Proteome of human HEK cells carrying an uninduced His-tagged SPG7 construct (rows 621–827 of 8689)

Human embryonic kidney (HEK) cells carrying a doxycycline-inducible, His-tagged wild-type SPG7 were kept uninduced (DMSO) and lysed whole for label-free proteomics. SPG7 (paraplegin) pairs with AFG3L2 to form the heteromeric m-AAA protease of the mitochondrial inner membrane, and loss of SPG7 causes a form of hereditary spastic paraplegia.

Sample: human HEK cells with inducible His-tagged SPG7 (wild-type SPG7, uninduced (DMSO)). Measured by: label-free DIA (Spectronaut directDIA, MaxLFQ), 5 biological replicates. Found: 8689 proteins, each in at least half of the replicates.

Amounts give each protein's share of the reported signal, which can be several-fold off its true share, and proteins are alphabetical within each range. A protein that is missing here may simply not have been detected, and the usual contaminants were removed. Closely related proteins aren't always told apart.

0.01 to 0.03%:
  ABCF1 – ATP-binding cassette sub-family F member 1 [Q8NE71]
  ACIN1 – Apoptotic chromatin condensation inducer in the nucleus [Q9UKV3]
  ACTR3 – Actin-related protein 3 [P61158]
  ADH5 – Alcohol dehydrogenase class-3 [P11766]
  AGPS – Alkyldihydroxyacetonephosphate synthase, peroxisomal [O00116]
  AK1 – Adenylate kinase isoenzyme 1 [P00568]
  ALDH2 – Aldehyde dehydrogenase, mitochondrial [P05091]
  ARL8B – ADP-ribosylation factor-like protein 8B [Q9NVJ2]
  ATAD1 – Outer mitochondrial transmembrane helix translocase [Q8NBU5]
  ATP6V1B2 – V-type proton ATPase subunit B, brain isoform [P21281]
  ATXN2L – Ataxin-2-like protein [Q8WWM7]
  BAX – Apoptosis regulator BAX [Q07812]
  BOP1 – Ribosome biogenesis protein BOP1 [Q14137]
  C11orf98 – Uncharacterized protein C11orf98 [E9PRG8]
  CARM1 – Histone-arginine methyltransferase CARM1 [Q86X55]
  CAST – Calpastatin [P20810]
  CCDC6 – Coiled-coil domain-containing protein 6 [Q16204]
  CD2BP2 – CD2 antigen cytoplasmic tail-binding protein 2 [O95400]
  CDC37 – Hsp90 co-chaperone Cdc37 [Q16543]
  CDC5L – Cell division cycle 5-like protein [Q99459]
  CDC73 – Parafibromin [Q6P1J9]
  CDK1 – Cyclin-dependent kinase 1 [P06493]
  CKAP5 – Cytoskeleton-associated protein 5 [Q14008]
  CLIC4 – Chloride intracellular channel protein 4 [Q9Y696]
  CLINT1 – Clathrin interactor 1 [Q14677]
  CLPTM1 – Putative lipid scramblase CLPTM1 [O96005]
  CLPX – ATP-dependent clpX-like chaperone, mitochondrial [O76031]
  CNOT1 – CCR4-NOT transcription complex subunit 1 [A5YKK6]
  COLGALT1 – Procollagen galactosyltransferase 1 [Q8NBJ5]
  COPS4 – COP9 signalosome complex subunit 4 [Q9BT78]
  CORO1C – Coronin-1C [Q9ULV4]
  CPNE3 – Copine-3 [O75131]
  CRYZ – Quinone oxidoreductase [Q08257]
  CSK – Tyrosine-protein kinase CSK [P41240]
  CSTB – Cystatin-B [P04080]
  CTSD – Cathepsin D [P07339]
  CUL2 – Cullin-2 [Q13617]
  CUL4B – Cullin-4B [Q13620]
  DAD1 – Dolichyl-diphosphooligosaccharide--protein glycosyltransferase subunit DAD1 [P61803]
  DBNL – Drebrin-like protein [Q9UJU6]
  DDB1 – DNA damage-binding protein 1 [Q16531]
  DDT – D-dopachrome decarboxylase [P30046]
  DDX19A – ATP-dependent RNA helicase DDX19A [Q9NUU7]
  DDX42 – ATP-dependent RNA helicase DDX42 [Q86XP3]
  DDX47 – Probable ATP-dependent RNA helicase DDX47 [Q9H0S4]
  DDX54 – ATP-dependent RNA helicase DDX54 [Q8TDD1]
  DEK – Protein DEK [P35659]
  DHFR – Dihydrofolate reductase [P00374]
  DHX30 – ATP-dependent RNA helicase DHX30 [Q7L2E3]
  DIAPH1 – Protein diaphanous homolog 1 [O60610]
  DNAJA3 – DnaJ homolog subfamily A member 3, mitochondrial [Q96EY1]
  DNAJB1 – DnaJ homolog subfamily B member 1 [P25685]
  DNAJC7 – DnaJ homolog subfamily C member 7 [Q99615]
  DNMT1 – DNA (cytosine-5)-methyltransferase 1 [P26358]
  DPYSL2 – Dihydropyrimidinase-related protein 2 [Q16555]
  DRG1 – Developmentally-regulated GTP-binding protein 1 [Q9Y295]
  DSG2 – Desmoglein-2 [Q14126]
  ECI1 – Enoyl-CoA delta isomerase 1, mitochondrial [P42126]
  EDC4 – Enhancer of mRNA-decapping protein 4 [Q6P2E9]
  EIF3L – Eukaryotic translation initiation factor 3 subunit L [Q9Y262]
  EIF3M – Eukaryotic translation initiation factor 3 subunit M [Q7L2H7]
  EIF4G3 – Eukaryotic translation initiation factor 4 gamma 3 [O43432]
  EIF5 – Eukaryotic translation initiation factor 5 [P55010]
  EMC1 – ER membrane protein complex subunit 1 [Q8N766]
  ENAH – Protein enabled homolog [Q8N8S7]
  EPB41L3 – Band 4.1-like protein 3 [Q9Y2J2]
  ERLIN2 – Erlin-2 [O94905]
  ERP29 – Endoplasmic reticulum resident protein 29 [P30040]
  ESD – S-formylglutathione hydrolase [P10768]
  FKBP10 – Peptidyl-prolyl cis-trans isomerase FKBP10 [Q96AY3]
  FLNB – Filamin-B [O75369]
  GAPVD1 – GTPase-activating protein and VPS9 domain-containing protein 1 [Q14C86]
  GARS1 – Glycine--tRNA ligase [P41250]
  GATAD2B – Transcriptional repressor p66-beta [Q8WXI9]
  GHITM – Growth hormone-inducible transmembrane protein [Q9H3K2]
  GLOD4 – Glyoxalase domain-containing protein 4 [Q9HC38]
  GSR – Glutathione reductase, mitochondrial [P00390]
  HEATR1 – HEAT repeat-containing protein 1 [Q9H583]
  HLA-A – HLA class I histocompatibility antigen, A alpha chain [P04439]
  HNRNPUL1 – Heterogeneous nuclear ribonucleoprotein U-like protein 1 [Q9BUJ2]
  HP1BP3 – Heterochromatin protein 1-binding protein 3 [Q5SSJ5]
  HUWE1 – E3 ubiquitin-protein ligase HUWE1 [Q7Z6Z7]
  IARS2 – Isoleucine--tRNA ligase, mitochondrial [Q9NSE4]
  IDE – Insulin-degrading enzyme [P14735]
  IDH1 – Isocitrate dehydrogenase [NADP] cytoplasmic [O75874]
  IDI1 – Isopentenyl-diphosphate Delta-isomerase 1 [Q13907]
  IGF2BP3 – Insulin-like growth factor 2 mRNA-binding protein 3 [O00425]
  IPO5 – Importin-5 [O00410]
  JPT2 – Jupiter microtubule associated homolog 2 [Q9H910]
  LAMP1 – Lysosome-associated membrane glycoprotein 1 [P11279]
  LAP3 – Cytosol aminopeptidase [P28838]
  LARP1 – La-related protein 1 [Q6PKG0]
  LBR – Delta(14)-sterol reductase LBR [Q14739]
  LMAN2 – Vesicular integral-membrane protein VIP36 [Q12907]
  LSM2 – U6 snRNA-associated Sm-like protein LSm2 [Q9Y333]
  MACROH2A2 – Core histone macro-H2A.2 [Q9P0M6]
  MAP1B – Microtubule-associated protein 1B [P46821]
  MARCKS – Myristoylated alanine-rich C-kinase substrate [P29966]
  MAT2B – Methionine adenosyltransferase 2 subunit beta [Q9NZL9]
  ME2 – NAD-dependent malic enzyme, mitochondrial [P23368]
  MRE11 – Double-strand break repair protein MRE11 [P49959]
  MSH2 – DNA mismatch repair protein Msh2 [P43246]
  MTA2 – Metastasis-associated protein MTA2 [O94776]
  MTHFD2 – Bifunctional methylenetetrahydrofolate dehydrogenase/cyclohydrolase, mitochondrial [P13995]
  MTREX – Exosome RNA helicase MTR4 [P42285]
  MYL6B – Myosin light chain 6B [P14649]
  NAMPT – Nicotinamide phosphoribosyltransferase [P43490]
  NAT10 – RNA cytidine acetyltransferase [Q9H0A0]
  NDUFB10 – NADH dehydrogenase [ubiquinone] 1 beta subcomplex subunit 10 [O96000]
  NDUFS2 – NADH dehydrogenase [ubiquinone] iron-sulfur protein 2, mitochondrial [O75306]
  NNT – NAD(P) transhydrogenase, mitochondrial [Q13423]
  NOC2L – Nucleolar complex protein 2 homolog [Q9Y3T9]
  NSF – Vesicle-fusing ATPase [P46459]
  NSFL1C – NSFL1 cofactor p47 [Q9UNZ2]
  NUDT21 – Cleavage and polyadenylation specificity factor subunit 5 [O43809]
  NUMA1 – Nuclear mitotic apparatus protein 1 [Q14980]
  NUP107 – Nuclear pore complex protein Nup107 [P57740]
  OGT – UDP-N-acetylglucosamine--peptide N-acetylglucosaminyltransferase 110 kDa subunit [O15294]
  OXCT1 – Succinyl-CoA:3-ketoacid coenzyme A transferase 1, mitochondrial [P55809]
  PACSIN2 – Protein kinase C and casein kinase substrate in neurons protein 2 [Q9UNF0]
  PCNP – PEST proteolytic signal-containing nuclear protein [Q8WW12]
  PDCD4 – Programmed cell death protein 4 [Q53EL6]
  PES1 – Pescadillo homolog [O00541]
  PFKL – ATP-dependent 6-phosphofructokinase, liver type [P17858]
  PGM1 – Phosphoglucomutase-1 [P36871]
  PGM2 – Phosphopentomutase [Q96G03]
  PMPCA – Mitochondrial-processing peptidase subunit alpha [Q10713]
  PNN – Pinin [Q9H307]
  POLDIP3 – Polymerase delta-interacting protein 3 [Q9BY77]
  PPM1G – Protein phosphatase 1G [O15355]
  PPP1R7 – Protein phosphatase 1 regulatory subunit 7 [Q15435]
  PRRC2C – Protein PRRC2C [Q9Y520]
  PSMA4 – Proteasome subunit alpha type-4 [P25789]
  PSMC4 – 26S proteasome regulatory subunit 6B [P43686]
  PSMF1 – Proteasome inhibitor PI31 subunit [Q92530]
  PTMA – Prothymosin alpha [P06454]
  RAB6A – Ras-related protein Rab-6A [P20340]
  RAD50 – DNA repair protein RAD50 [Q92878]
  RALY – RNA-binding protein Raly [Q9UKM9]
  RBM10 – RNA-binding protein 10 [P98175]
  RBM12 – RNA-binding protein 12 [Q9NTZ6]
  RBM28 – RNA-binding protein 28 [Q9NW13]
  RBM39 – RNA-binding protein 39 [Q14498]
  RER1 – Protein RER1 [O15258]
  RHOA – Transforming protein RhoA [P61586]
  RNH1 – Ribonuclease inhibitor [P13489]
  RPA1 – Replication protein A 70 kDa DNA-binding subunit [P27694]
  RPL19 – Large ribosomal subunit protein eL19 [P84098]
  RPL30 – Large ribosomal subunit protein eL30 [P62888]
  RPS9 – Small ribosomal subunit protein uS4 [P46781]
  RRM2 – Ribonucleoside-diphosphate reductase subunit M2 [P31350]
  RRP15 – RRP15-like protein [Q9Y3B9]
  RRP1B – Ribosomal RNA processing protein 1 homolog B [Q14684]
  SCAMP3 – Secretory carrier-associated membrane protein 3 [O14828]
  SCD – Stearoyl-CoA desaturase [O00767]
  SCP2 – Sterol carrier protein 2 [P22307]
  SEC11A – Signal peptidase complex catalytic subunit SEC11A [P67812]
  SEC23IP – SEC23-interacting protein [Q9Y6Y8]
  SEPTIN11 – Septin-11 [Q9NVA2]
  SHTN1 – Shootin-1 [A0MZ66]
  SKP1 – S-phase kinase-associated protein 1 [P63208]
  SLC25A4 – ADP/ATP translocase 1 [P12235]
  SMARCA4 – SWI/SNF-related matrix-associated actin-dependent regulator of chromatin subfamily A member 4 [P51532]
  SMARCC2 – SWI/SNF complex subunit SMARCC2 [Q8TAQ2]
  SMC2 – Structural maintenance of chromosomes protein 2 [O95347]
  SNRPA – U1 small nuclear ribonucleoprotein A [P09012]
  SNRPB2 – U2 small nuclear ribonucleoprotein B'' [P08579]
  SNU13 – NHP2-like protein 1 [P55769]
  SNX1 – Sorting nexin-1 [Q13596]
  SNX2 – Sorting nexin-2 [O60749]
  SOD1 – Superoxide dismutase [Cu-Zn] [P00441]
  SPAG9 – C-Jun-amino-terminal kinase-interacting protein 4 [O60271]
  SPCS3 – Signal peptidase complex subunit 3 [P61009]
  SRP54 – Signal recognition particle subunit SRP54 [P61011]
  SRRT – Serrate RNA effector molecule homolog [Q9BXP5]
  SRSF5 – Serine/arginine-rich splicing factor 5 [Q13243]
  STAU1 – Double-stranded RNA-binding protein Staufen homolog 1 [O95793]
  STK26 – Serine/threonine-protein kinase 26 [Q9P289]
  TAGLN – Transgelin [Q01995]
  TBL3 – Transducin beta-like protein 3 [Q12788]
  THOC2 – THO complex subunit 2 [Q8NI27]
  TIPRL – TIP41-like protein [O75663]
  TMED10 – Transmembrane emp24 domain-containing protein 10 [P49755]
  TMED5 – Transmembrane emp24 domain-containing protein 5 [Q9Y3A6]
  TOP1 – DNA topoisomerase 1 [P11387]
  TOP2B – DNA topoisomerase 2-beta [Q02880]
  TPM3 – Tropomyosin alpha-3 chain [P06753]
  TPR – Nucleoprotein TPR [P12270]
  TSR1 – Pre-rRNA-processing protein TSR1 homolog [Q2NL82]
  TUBG1 – Tubulin gamma-1 chain [P23258]
  TYMS – Thymidylate synthase [P04818]
  U2SURP – U2 snRNP-associated SURP motif-containing protein [O15042]
  UBE2S – Ubiquitin-conjugating enzyme E2 S [Q16763]
  UBFD1 – Ubiquitin domain-containing protein UBFD1 [O14562]
  UQCRC2 – Cytochrome b-c1 complex subunit 2, mitochondrial [P22695]
  USP5 – Ubiquitin carboxyl-terminal hydrolase 5 [P45974]
  USP9X – Ubiquitin carboxyl-terminal hydrolase 9X [Q93008]
  VAT1 – Synaptic vesicle membrane protein VAT-1 homolog [Q99536]
  VBP1 – Prefoldin subunit 3 [P61758]
  WDR36 – WD repeat-containing protein 36 [Q8NI36]
  WDR43 – WD repeat-containing protein 43 [Q15061]
  WDR77 – Methylosome protein WDR77 [Q9BQA1]
  XPO5 – Exportin-5 [Q9HAV4]
  XPO7 – Exportin-7 [Q9UIA9]
  XPOT – Exportin-T [O43592]
  YTHDF2 – YTH domain-containing family protein 2 [Q9Y5A9]
  ZC3HAV1 – Zinc finger CCCH-type antiviral protein 1 [Q7Z2W4]